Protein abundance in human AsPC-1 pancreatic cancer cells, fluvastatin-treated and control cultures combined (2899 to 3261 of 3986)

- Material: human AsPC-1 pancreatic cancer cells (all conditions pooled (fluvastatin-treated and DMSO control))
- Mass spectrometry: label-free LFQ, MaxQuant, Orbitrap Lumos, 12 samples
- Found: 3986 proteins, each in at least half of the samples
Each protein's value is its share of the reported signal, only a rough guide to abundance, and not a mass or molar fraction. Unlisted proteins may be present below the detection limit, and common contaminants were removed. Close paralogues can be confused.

symbol	description	share (ppm)	found in
VRK1	Serine/threonine-protein kinase VRK1	12	12/12
DDI2	Protein DDI1 homolog 2	12	12/12
ADGRE5	Adhesion G protein-coupled receptor E5	12	12/12
MRPL53	Large ribosomal subunit protein mL53	12	10/12
RIN2	Ras and Rab interactor 2	12	11/12
CCDC86	Coiled-coil domain-containing protein 86	12	12/12
STK38	Serine/threonine-protein kinase 38	12	12/12
SLMAP	Sarcolemmal membrane-associated protein	12	12/12
B2M	Beta-2-microglobulin	12	12/12
SPINT2	Kunitz-type protease inhibitor 2	12	12/12
AMDHD2	N-acetylglucosamine-6-phosphate deacetylase	12	12/12
SLC15A1	Solute carrier family 15 member 1	12	11/12
GOPC	Golgi-associated PDZ and coiled-coil motif-containing protein	12	12/12
PPAN	Suppressor of SWI4 1 homolog	12	12/12
WDR74	WD repeat-containing protein 74	12	12/12
CHRAC1	Chromatin accessibility complex protein 1	11	12/12
POMP	Proteasome maturation protein	11	12/12
TIA1	Cytotoxic granule associated RNA binding protein TIA1	11	12/12
MRPL54	Large ribosomal subunit protein mL54	11	12/12
SAAL1	Protein SAAL1	11	12/12
PDHX	Pyruvate dehydrogenase protein X component, mitochondrial	11	12/12
MIA2	Melanoma inhibitory activity protein 2	11	12/12
SQLE	Squalene monooxygenase	11	12/12
SREK1	Splicing regulatory glutamine/lysine-rich protein 1	11	12/12
CDK6	Cyclin-dependent kinase 6	11	12/12
EXOSC6	Exosome complex component MTR3	11	12/12
POLR1F	DNA-directed RNA polymerase I subunit RPA43	11	12/12
ZWILCH	Protein zwilch homolog	11	12/12
EEFSEC	Selenocysteine-specific elongation factor	11	12/12
NFS1	Cysteine desulfurase	11	12/12
IBA57	Iron-sulfur cluster assembly factor IBA57, mitochondrial	11	12/12
ITGA3	Integrin alpha-3	11	12/12
HMMR	Hyaluronan mediated motility receptor	11	12/12
CCZ1/CCZ1B	Vacuolar fusion protein CCZ1 homolog	11	12/12
NAA20	N-alpha-acetyltransferase 20	11	12/12
C12orf57	Protein C10	11	12/12
PWP2	Periodic tryptophan protein 2 homolog	11	12/12
UPF2	Regulator of nonsense transcripts 2	11	12/12
RBM33	RNA-binding protein 33	11	12/12
PSMG4	Proteasome assembly chaperone 4	11	12/12
RNF114	E3 ubiquitin-protein ligase RNF114	11	12/12
GADD45GIP1	Large ribosomal subunit protein mL64	11	11/12
DNAAF5	Dynein axonemal assembly factor 5	11	12/12
STOM	Stomatin	11	12/12
GCC2	GRIP and coiled-coil domain-containing protein 2	11	12/12
MRPS18A	Large ribosomal subunit protein mL66	11	12/12
TBCC	Tubulin-specific chaperone C	11	12/12
ABCG2	Broad substrate specificity ATP-binding cassette transporter ABCG2	11	12/12
CALML4	Calmodulin-like protein 4	11	12/12
RNASEH2C	Ribonuclease H2 subunit C	11	12/12
MYD88	Myeloid differentiation primary response protein MyD88	11	12/12
ZC3H7A	Zinc finger CCCH domain-containing protein 7A	11	12/12
SAMM50	Sorting and assembly machinery component 50 homolog	11	12/12
AAR2	Protein AAR2 homolog	11	12/12
VPS37B	Vacuolar protein sorting-associated protein 37B	11	12/12
PPP2R5E	Serine/threonine-protein phosphatase 2A 56 kDa regulatory subunit epsilon isoform	11	12/12
MRPL27	Large ribosomal subunit protein bL27m	11	12/12
PHAX	Phosphorylated adapter RNA export protein	11	12/12
TMEM33	Transmembrane protein 33	11	12/12
MED1	Mediator of RNA polymerase II transcription subunit 1	11	12/12
SEC61G	Protein transport protein Sec61 subunit gamma	11	9/12
LUC7L	Putative RNA-binding protein Luc7-like 1	11	11/12
OPTN	Optineurin	11	12/12
MIDEAS	Mitotic deacetylase-associated SANT domain protein	11	11/12
PPP1R11	E3 ubiquitin-protein ligase PPP1R11	11	12/12
MRPL22	Large ribosomal subunit protein uL22m	11	12/12
ROMO1	Reactive oxygen species modulator 1	11	10/12
STXBP1	Syntaxin-binding protein 1	11	12/12
COG5	Conserved oligomeric Golgi complex subunit 5	11	12/12
PHKA1	Phosphorylase b kinase regulatory subunit alpha, skeletal muscle isoform	11	12/12
VPS33B	Vacuolar protein sorting-associated protein 33B	11	12/12
CDC123	Translation initiation factor eIF2 assembly protein	11	12/12
PLBD2	Putative phospholipase B-like 2	11	12/12
NGDN	Neuroguidin	11	9/12
ARIH1	E3 ubiquitin-protein ligase ARIH1	11	12/12
RB1	Retinoblastoma-associated protein	11	12/12
KLF5	Krueppel-like factor 5	11	11/12
UQCRFS1/UQCRFS1P1	Cytochrome b-c1 complex subunit Rieske, mitochondrial	11	8/12
SEC24B	Protein transport protein Sec24B	11	12/12
VPS52	Vacuolar protein sorting-associated protein 52 homolog	11	12/12
DCTN6	Dynactin subunit 6	11	12/12
CNOT10	CCR4-NOT transcription complex subunit 10	11	12/12
SELENOI	Ethanolaminephosphotransferase 1	11	12/12
ORC4	Origin recognition complex subunit 4	11	12/12
FRYL	Protein furry homolog-like	11	12/12
DDB2	DNA damage-binding protein 2	11	12/12
DPEP1	Dipeptidase 1	11	12/12
ERAL1	GTPase Era, mitochondrial	11	12/12
TOE1	Target of EGR1 protein 1	11	12/12
MSTO1	Protein misato homolog 1	11	12/12
AKT1	RAC-alpha serine/threonine-protein kinase	11	12/12
FAM98A	Protein FAM98A	11	12/12
MTIF2	Translation initiation factor IF-2, mitochondrial	11	12/12
IGFBP1	Insulin-like growth factor-binding protein 1	11	12/12
NDUFAB1	Acyl carrier protein, mitochondrial	11	11/12
NAGA	Alpha-N-acetylgalactosaminidase	11	12/12
MORF4L2	Mortality factor 4-like protein 2	11	12/12
FNDC3B	Fibronectin type III domain-containing protein 3B	11	12/12
PPCS	Phosphopantothenate--cysteine ligase	10	10/12
TAF9	Transcription initiation factor TFIID subunit 9	10	12/12
NBAS	NBAS subunit of NRZ tethering complex	10	12/12
KIF3B	Kinesin-like protein KIF3B	10	12/12
SLC27A4	Long-chain fatty acid transport protein 4	10	12/12
TIMP1	Metalloproteinase inhibitor 1	10	10/12
TUBAL3	Tubulin alpha chain-like 3	10	12/12
ARHGEF12	Rho guanine nucleotide exchange factor 12	10	11/12
MAP3K5	Mitogen-activated protein kinase kinase kinase 5	10	12/12
MRGBP	MRG/MORF4L-binding protein	10	12/12
MCU	Calcium uniporter protein, mitochondrial	10	11/12
BRD3	Bromodomain-containing protein 3	10	12/12
LARS2	Leucine--tRNA ligase, mitochondrial	10	12/12
NOA1	Nitric oxide-associated protein 1	10	12/12
CPTP	Ceramide-1-phosphate transfer protein	10	10/12
WTAP	Pre-mRNA-splicing regulator WTAP	10	12/12
TEX264	Testis-expressed protein 264	10	12/12
URI1	Unconventional prefoldin RPB5 interactor 1	10	12/12
MAGED2	Melanoma-associated antigen D2	10	12/12
HS2ST1	Heparan sulfate 2-O-sulfotransferase 1	10	12/12
SEC11A	Signal peptidase complex catalytic subunit SEC11A	10	12/12
CTPS2	CTP synthase 2	10	12/12
DRG2	Developmentally-regulated GTP-binding protein 2	10	12/12
NACC1	Nucleus accumbens-associated protein 1	10	12/12
DDX19A	ATP-dependent RNA helicase DDX19A	10	12/12
FADS2	Acyl-CoA 6-desaturase	10	12/12
TACC3	Transforming acidic coiled-coil-containing protein 3	10	12/12
RAB34	Ras-related protein Rab-34	10	11/12
MTX1	Metaxin-1	10	12/12
COMMD3	COMM domain-containing protein 3	10	12/12
KIFC1	Kinesin-like protein KIFC1	10	12/12
LSM6	U6 snRNA-associated Sm-like protein LSm6	10	6/12
CLPTM1	Putative lipid scramblase CLPTM1	10	7/12
NT5DC3	5'-nucleotidase domain-containing protein 3	10	12/12
TRMT11	tRNA (guanine(10)-N(2))-methyltransferase TRMT11	10	12/12
ACP2	Lysosomal acid phosphatase	10	12/12
CISD2	CDGSH iron-sulfur domain-containing protein 2	10	11/12
TACC2	Transforming acidic coiled-coil-containing protein 2	10	12/12
SMARCB1	SWI/SNF-related matrix-associated actin-dependent regulator of chromatin subfamily B member 1	10	12/12
NCK1	SH2/SH3 adapter protein NCK1	10	12/12
DDX55	ATP-dependent RNA helicase DDX55	10	12/12
CFDP1	Craniofacial development protein 1	10	11/12
CHMP4A	Charged multivesicular body protein 4a	10	12/12
RNF214	RING finger protein 214	9.9	12/12
DDX28	Probable ATP-dependent RNA helicase DDX28	9.9	12/12
VAC14	Protein VAC14 homolog	9.9	12/12
NDUFAF7	Protein arginine methyltransferase NDUFAF7, mitochondrial	9.9	12/12
ADPGK	ADP-dependent glucokinase	9.9	12/12
NUP188	Nucleoporin NUP188	9.9	12/12
OPA1	Dynamin-like GTPase OPA1, mitochondrial	9.9	12/12
NBN	Nibrin	9.9	12/12
TMA16	Translation machinery-associated protein 16	9.9	12/12
TUBB3	Tubulin beta-3 chain	9.9	12/12
NDUFS8	NADH dehydrogenase [ubiquinone] iron-sulfur protein 8, mitochondrial	9.8	12/12
YRDC	Threonylcarbamoyl-AMP synthase	9.8	12/12
PDK1	[Pyruvate dehydrogenase (acetyl-transferring)] kinase isozyme 1, mitochondrial	9.8	12/12
CYB5R1	NADH-cytochrome b5 reductase 1	9.8	11/12
EMC7	Endoplasmic reticulum membrane protein complex subunit 7	9.8	9/12
GGA1	ADP-ribosylation factor-binding protein GGA1	9.8	12/12
KRAS	GTPase KRas	9.8	12/12
CHMP7	Charged multivesicular body protein 7	9.8	12/12
GEMIN4	Gem-associated protein 4	9.7	12/12
RER1	Protein RER1	9.7	11/12
GTF2B	Transcription initiation factor IIB	9.7	12/12
GLRX5	Glutaredoxin-related protein 5, mitochondrial	9.7	12/12
CDK7	Cyclin-dependent kinase 7	9.7	12/12
SUN2	SUN domain-containing protein 2	9.6	11/12
MRPL2	Large ribosomal subunit protein uL2m	9.6	12/12
ZNF638	Zinc finger protein 638	9.6	12/12
TRAPPC11	Trafficking protein particle complex subunit 11	9.6	12/12
SLC1A5	Neutral amino acid transporter B(0)	9.6	12/12
MRPL51	Large ribosomal subunit protein mL51	9.6	12/12
IMPACT	Protein IMPACT	9.6	12/12
SWAP70	Switch-associated protein 70	9.6	11/12
SP3	Transcription factor Sp3	9.6	12/12
ANKS4B	Ankyrin repeat and SAM domain-containing protein 4B	9.6	12/12
ERCC6L	DNA excision repair protein ERCC-6-like	9.5	12/12
TRUB1	Pseudouridylate synthase TRUB1	9.5	12/12
CDK12	Cyclin-dependent kinase 12	9.5	12/12
RALA	Ras-related protein Ral-A	9.5	12/12
OGFOD1	Prolyl 3-hydroxylase OGFOD1	9.5	12/12
TTI1	TELO2-interacting protein 1 homolog	9.5	12/12
RTF1	RNA polymerase-associated protein RTF1 homolog	9.5	12/12
SBF1	Myotubularin-related protein 5	9.5	12/12
SCYL2	SCY1-like protein 2	9.5	12/12
OXSM	3-oxoacyl-[acyl-carrier-protein] synthase, mitochondrial	9.5	12/12
TAF10	Transcription initiation factor TFIID subunit 10	9.5	12/12
RBFOX2/RBFOX1/RBFOX3	RNA binding protein fox-1 homolog 2	9.5	12/12
CREB1	Cyclic AMP-responsive element-binding protein 1	9.5	11/12
SEMA4B	Semaphorin-4B	9.5	12/12
PPP1R2/PPP1R2B	Protein phosphatase inhibitor 2	9.5	12/12
ATG2A	Autophagy-related protein 2 homolog A	9.4	12/12
ARFGAP3	ADP-ribosylation factor GTPase-activating protein 3	9.4	11/12
ALDH6A1	Methylmalonate-semialdehyde/malonate-semialdehyde dehydrogenase [acylating], mitochondrial	9.4	12/12
PCIF1	mRNA (2'-O-methyladenosine-N(6)-)-methyltransferase	9.4	12/12
PIK3R4	Phosphoinositide 3-kinase regulatory subunit 4	9.4	12/12
RICTOR	Rapamycin-insensitive companion of mTOR	9.4	12/12
RABEP1	Rab GTPase-binding effector protein 1	9.3	12/12
CDK9	Cyclin-dependent kinase 9	9.3	12/12
TSEN34	tRNA-splicing endonuclease subunit Sen34	9.3	12/12
SLAIN2	SLAIN motif-containing protein 2	9.3	12/12
RBM15	RNA-binding protein 15	9.3	12/12
ECHDC1	Ethylmalonyl-CoA decarboxylase	9.2	7/12
MARCKSL1	MARCKS-related protein	9.2	12/12
CYTH2/CYTH3	Cytohesin-2	9.2	12/12
TRAPPC4	Trafficking protein particle complex subunit 4	9.2	12/12
GCLM	Glutamate--cysteine ligase regulatory subunit	9.2	12/12
SPTLC2	Serine palmitoyltransferase 2	9.2	11/12
JUND	Transcription factor JunD	9.2	12/12
PREPL	Prolyl endopeptidase-like	9.2	12/12
RRP7A	Ribosomal RNA-processing protein 7 homolog A	9.2	12/12
RWDD1	RWD domain-containing protein 1	9.2	11/12
TAB1	TGF-beta-activated kinase 1 and MAP3K7-binding protein 1	9.2	12/12
INTS13	Integrator complex subunit 13	9.2	12/12
AAGAB	Alpha- and gamma-adaptin-binding protein p34	9.2	12/12
ELF3	ETS-related transcription factor Elf-3	9.2	12/12
POLR3B	DNA-directed RNA polymerase III subunit RPC2	9.1	12/12
TFIP11	Tuftelin-interacting protein 11	9.1	12/12
UEVLD	Ubiquitin-conjugating enzyme E2 variant 3	9.1	12/12
ACSF3	Malonate--CoA ligase ACSF3, mitochondrial	9.1	12/12
SMG9	Nonsense-mediated mRNA decay factor SMG9	9.1	12/12
CYFIP2	Cytoplasmic FMR1-interacting protein 2	9.1	9/12
TXLNG	Gamma-taxilin	9.1	12/12
PAWR	PRKC apoptosis WT1 regulator protein	9.1	11/12
SEC61B	Protein transport protein Sec61 subunit beta	9.1	11/12
MPI	Mannose-6-phosphate isomerase	9.1	12/12
MICAL1	[F-actin]-monooxygenase MICAL1	9	12/12
CYP2S1	Cytochrome P450 2S1	9	12/12
MED16	Mediator of RNA polymerase II transcription subunit 16	9	12/12
ZC3HAV1L	Zinc finger CCCH-type antiviral protein 1-like	9	12/12
LSM14A	Protein LSM14 homolog A	9	12/12
PDE6D	Retinal rod rhodopsin-sensitive cGMP 3',5'-cyclic phosphodiesterase subunit delta	9	12/12
EIF4E2	Eukaryotic translation initiation factor 4E type 2	9	10/12
JUNB	Transcription factor JunB	9	12/12
TLN2	Talin-2	9	12/12
APOBEC3C	DNA dC->dU-editing enzyme APOBEC-3C	8.9	11/12
NENF	Neudesin	8.9	12/12
PDRG1	p53 and DNA damage-regulated protein 1	8.9	11/12
JMJD6	Bifunctional arginine demethylase and lysyl-hydroxylase JMJD6	8.9	12/12
SAP30BP	SAP30-binding protein	8.9	12/12
CUSTOS	Protein CUSTOS	8.9	12/12
BCL9L	B-cell CLL/lymphoma 9-like protein	8.9	12/12
MMAB	Corrinoid adenosyltransferase MMAB	8.9	12/12
WNK1	Serine/threonine-protein kinase WNK1	8.9	12/12
EED	Polycomb protein EED	8.9	12/12
MAK16	Protein MAK16 homolog	8.9	12/12
PAAF1	Proteasomal ATPase-associated factor 1	8.8	12/12
MLF2	Myeloid leukemia factor 2	8.8	12/12
GCNT3	Beta-1,3-galactosyl-O-glycosyl-glycoprotein beta-1,6-N-acetylglucosaminyltransferase 3	8.8	12/12
LARP7	La-related protein 7	8.8	12/12
TERF2	Telomeric repeat-binding factor 2	8.8	12/12
MICU1	Calcium uptake protein 1, mitochondrial	8.8	12/12
DCAF7	DDB1- and CUL4-associated factor 7	8.8	12/12
PRKACA	cAMP-dependent protein kinase catalytic subunit alpha	8.8	12/12
ERC1	ELKS/Rab6-interacting/CAST family member 1	8.8	12/12
FAM162A	Protein FAM162A	8.8	12/12
MAPK14	Mitogen-activated protein kinase 14	8.8	12/12
LSG1	Large subunit GTPase 1 homolog	8.7	11/12
NFYC	Nuclear transcription factor Y subunit gamma	8.7	12/12
CNPY3	Protein canopy homolog 3	8.7	12/12
TIMM50	Mitochondrial import inner membrane translocase subunit TIM50	8.7	12/12
MDK	Midkine	8.7	11/12
PEA15	Astrocytic phosphoprotein PEA-15	8.6	12/12
PRXL2B	Prostamide/prostaglandin F synthase	8.6	10/12
STAM2	Signal transducing adapter molecule 2	8.6	12/12
MORC2	ATPase MORC2	8.5	12/12
BCKDHA	2-oxoisovalerate dehydrogenase subunit alpha, mitochondrial	8.5	8/12
TIMP2	Metalloproteinase inhibitor 2	8.5	12/12
NPC1	NPC intracellular cholesterol transporter 1	8.5	12/12
PPFIBP2	Liprin-beta-2	8.5	12/12
ATP6V0A1	V-type proton ATPase 116 kDa subunit a 1	8.5	12/12
TSTD1	Thiosulfate:glutathione sulfurtransferase	8.5	11/12
CAVIN1	Caveolae-associated protein 1	8.5	12/12
COG3	Conserved oligomeric Golgi complex subunit 3	8.5	12/12
TLK1	Serine/threonine-protein kinase tousled-like 1	8.4	12/12
RBMS2	RNA-binding motif, single-stranded-interacting protein 2	8.4	12/12
VKORC1L1	Vitamin K epoxide reductase complex subunit 1-like protein 1	8.4	9/12
VPS53	Vacuolar protein sorting-associated protein 53 homolog	8.4	12/12
EIF1AD	Probable RNA-binding protein EIF1AD	8.4	10/12
RBBP6	E3 ubiquitin-protein ligase RBBP6	8.4	12/12
METTL26	Methyltransferase-like 26	8.4	12/12
MTA1	Metastasis-associated protein MTA1	8.3	11/12
SNX4	Sorting nexin-4	8.3	12/12
SMPDL3A	Cyclic GMP-AMP phosphodiesterase SMPDL3A	8.3	12/12
HSPG2	Basement membrane-specific heparan sulfate proteoglycan core protein	8.3	9/12
CDC27	Cell division cycle protein 27 homolog	8.3	12/12
THG1L	Probable tRNA(His) guanylyltransferase	8.3	12/12
AFG2A	ATPase family gene 2 protein homolog A	8.3	12/12
MYO9B	Unconventional myosin-IXb	8.3	12/12
KIF3A	Kinesin-like protein KIF3A	8.3	12/12
CEACAM1	Cell adhesion molecule CEACAM1	8.2	10/12
RIOK3	Serine/threonine-protein kinase RIO3	8.2	12/12
PNO1	RNA-binding protein PNO1	8.2	12/12
SETDB1	Histone-lysine N-methyltransferase SETDB1	8.2	10/12
GPD1	Glycerol-3-phosphate dehydrogenase [NAD(+)], cytoplasmic	8.2	12/12
BRK1	Protein BRICK1	8.2	12/12
DDX10	Probable ATP-dependent RNA helicase DDX10	8.2	12/12
RRP15	RRP15-like protein	8.2	12/12
RPP25	Ribonuclease P protein subunit p25	8.2	12/12
CIAO2B	Cytosolic iron-sulfur assembly component 2B	8.1	11/12
GNB1L	Guanine nucleotide-binding protein subunit beta-like protein 1	8.1	12/12
RANBP9	Ran-binding protein 9	8.1	12/12
FAM83B	Protein FAM83B	8.1	12/12
MED15	Mediator of RNA polymerase II transcription subunit 15	8.1	12/12
CCDC88A	Girdin	8.1	12/12
RNF14	E3 ubiquitin-protein ligase RNF14	8.1	12/12
COMMD8	COMM domain-containing protein 8	8.1	12/12
STRN3	Striatin-3	8.1	11/12
HDAC7	Histone deacetylase 7	8.1	11/12
PROCR	Endothelial protein C receptor	8.1	9/12
MNAT1	CDK-activating kinase assembly factor MAT1	8	12/12
EP400	E1A-binding protein p400	8	12/12
FARP2	FERM, ARHGEF and pleckstrin domain-containing protein 2	8	12/12
PDXP	Chronophin	8	11/12
AHCYL1	S-adenosylhomocysteine hydrolase-like protein 1	8	12/12
OTUD4	OTU domain-containing protein 4	8	12/12
TOR1B	Torsin-1B	8	12/12
PNPLA6	Patatin-like phospholipase domain-containing protein 6	8	12/12
COMTD1	Catechol O-methyltransferase domain-containing protein 1	8	11/12
NDUFA9	NADH dehydrogenase [ubiquinone] 1 alpha subcomplex subunit 9, mitochondrial	8	12/12
MOCS2	Molybdopterin synthase catalytic subunit	7.9	12/12
GBP2	Guanylate-binding protein 2	7.9	12/12
PLAT	Tissue-type plasminogen activator	7.9	12/12
ABI2	Abl interactor 2	7.9	12/12
LSM14B	Protein LSM14 homolog B	7.9	10/12
FTO	Alpha-ketoglutarate-dependent dioxygenase FTO	7.9	11/12
ARL3	ADP-ribosylation factor-like protein 3	7.9	10/12
AURKA	Aurora kinase A	7.9	12/12
DDX52	Probable ATP-dependent RNA helicase DDX52	7.9	11/12
MAPKAP1	Target of rapamycin complex 2 subunit MAPKAP1	7.9	11/12
EMC3	ER membrane protein complex subunit 3	7.9	12/12
NOP9	Nucleolar protein 9	7.9	12/12
ANKRD17	Ankyrin repeat domain-containing protein 17	7.9	12/12
ACAD9	Complex I assembly factor ACAD9, mitochondrial	7.9	12/12
BCO2	Carotenoid-cleaving dioxygenase, mitochondrial	7.8	12/12
ZNRF2	E3 ubiquitin-protein ligase ZNRF2	7.8	12/12
WDR37	WD repeat-containing protein 37	7.8	11/12
STRIP2	Striatin-interacting protein 2	7.8	11/12
EXOSC9	Exosome complex component RRP45	7.8	11/12
CLIP1	CAP-Gly domain-containing linker protein 1	7.8	12/12
COPS7A	COP9 signalosome complex subunit 7a	7.8	12/12
OSGEPL1	tRNA N6-adenosine threonylcarbamoyltransferase, mitochondrial	7.8	12/12
RABGAP1	Rab GTPase-activating protein 1	7.8	12/12
MGLL	Monoglyceride lipase	7.8	12/12
PSIP1	PC4 and SFRS1-interacting protein	7.8	12/12
F3	Tissue factor	7.8	9/12
ERGIC2	Endoplasmic reticulum-Golgi intermediate compartment protein 2	7.7	11/12
ZC3H18	Zinc finger CCCH domain-containing protein 18	7.7	12/12
STK3	Serine/threonine-protein kinase 3	7.7	11/12
MRPL33	Large ribosomal subunit protein bL33m	7.7	12/12
FHIP2A	FHF complex subunit HOOK interacting protein 2A	7.7	11/12
RACGAP1	Rac GTPase-activating protein 1	7.7	12/12
DOHH	Deoxyhypusine hydroxylase	7.7	12/12
SLC16A1	Monocarboxylate transporter 1	7.7	12/12
STRBP	Spermatid perinuclear RNA-binding protein	7.7	11/12
HEXIM1	Protein HEXIM1	7.7	12/12
AFG3L2	Mitochondrial inner membrane m-AAA protease component AFG3L2	7.6	12/12
HSD3B7	3 beta-hydroxysteroid dehydrogenase type 7	7.6	11/12
AGPAT2	1-acyl-sn-glycerol-3-phosphate acyltransferase beta	7.6	12/12
MTHFS	5-formyltetrahydrofolate cyclo-ligase	7.6	12/12
ATP2B4	Plasma membrane calcium-transporting ATPase 4	7.6	9/12
CASP3	Caspase-3	7.6	12/12
IRF2BP1	Interferon regulatory factor 2-binding protein 1	7.6	12/12
KCTD5	BTB/POZ domain-containing protein KCTD5	7.6	12/12
DUSP23	Dual specificity protein phosphatase 23	7.6	11/12